## Polar metabolites in the tongue of 3-month-old female C57BL/6N mice

The mouse tongue is mostly skeletal muscle covered by a keratinized epithelium. Whole tongues from young adult female C57BL/6NCrl mice were snap-frozen, extracted with methanol–water and measured with a targeted negative-mode triple-quadrupole panel of polar metabolites.

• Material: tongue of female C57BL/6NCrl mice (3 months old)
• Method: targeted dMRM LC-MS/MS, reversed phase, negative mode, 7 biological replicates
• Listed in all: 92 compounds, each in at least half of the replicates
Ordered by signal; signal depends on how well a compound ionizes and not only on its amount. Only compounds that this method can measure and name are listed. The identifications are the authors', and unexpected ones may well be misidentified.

• Malic acid
• Glycerol 3-phosphate
• AMP or dGMP
• Succinic acid
• Glutathione
• Taurine
• IMP
• Glutamic acid
• Citric acid or Isocitric acid
• UMP
• Glutathione disulfide
• NAD+
• Aspartic acid
• Creatine
• UDP-glucose or UDP-galactose
• Lactic acid
• Citramalic acid or 2-Hydroxyglutaric acid
• UDP-N-acetylglucosamine
• Uric acid
• 2-Phosphoglyceric acid
• Phenylalanine
• CMP
• Tryptophan
• Pantothenic acid
• dGDP or ADP
• Phosphoethanolamine
• 3-Hydroxybutyric acid
• Phosphoenolpyruvic acid
• Aconitic acid
• Fructose 1,6-bisphosphate
• Xanthine
• Hypoxanthine
• Tyrosine
• Uridine
• Sedoheptulose 7-phosphate
• Methionine
• Adenylosuccinic acid
• Glutamine
• Dihydroxyacetone phosphate
• dTDP
• Malonic acid
• Carnitine
• N-Acetylglucosamine 6-phosphate or N-Acetylglucosamine 1-phosphate
• NADH
• Coenzyme A
• 5'-Methylthioadenosine
• Glyceric acid
• Homocitric acid
• cAMP
• IDP
• Threonine
• Sphinganine
• Carbamoylaspartic acid
• gamma-Glutamylcysteine
• FAD
• ITP
• Serine
• Histidine
• UDP
• Uracil
• Pyruvic acid
• Allantoin
• Mannose or Sorbose
• Citrulline
• S-Adenosylhomocysteine
• Maleic acid
• CDP
• Shikimic acid
• Pyridoxal 5'-phosphate
• Creatinine
• NADP+
• Asparagine
• Adenine
• 4-Hydroxybenzoic acid
• Deoxycytidine
• Arginine
• Kynurenine
• GDP
• Argininosuccinic acid
• dAMP
• Deoxyuridine
• 2-Deoxyribose
• Leucine or Isoleucine
• trans-4-Hydroxyproline
• Guanine
• Proline
• Vanillic acid
• GTP
• Nicotinic acid
• NADPH
• Thymine
• Phosphocreatine

The top ranks look like working muscle: malic and succinic acid, glycerol 3-phosphate, IMP (a product of AMP breakdown during contraction), creatine and lactate. Phosphocreatine sits at the bottom, probably because it breaks down easily during handling. Ranks between different compounds are approximate, since response depends on ionization.